# cmpX (Small-conductance mechanosensitive channel) in Pseudomonas aeruginosa [G3XCV6]

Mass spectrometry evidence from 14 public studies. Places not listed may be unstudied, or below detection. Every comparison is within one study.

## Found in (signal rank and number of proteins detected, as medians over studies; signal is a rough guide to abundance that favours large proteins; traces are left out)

  cultured cells (Pseudomonas aeruginosa with Pseudomonas phage WCHPA-P1) | rank 480 of 3400 (1 study)
  cultured cells | rank 710 of 2800 (11 studies, middle half 540 to 1200)
  pellicle biofilm | rank 620 of 1800 (1 study)
  cultured cells (Pseudomonas aeruginosa with Pseudomonas phage phiKZ) | rank 980 of 2700 (1 study)

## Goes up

  carbenicillin (4 h) vs untreated 4 h control, in Pseudomonas aeruginosa clinical isolate LESB58 grown in cation-adjusted Mueller-Hinton broth: 2-fold (n=4)

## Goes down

  nutrient-replete growth vs 48 h nitrogen starvation, in Pseudomonas aeruginosa UCBPP-PA14 cells in MOPS minimal medium: 1.9-fold (n=4)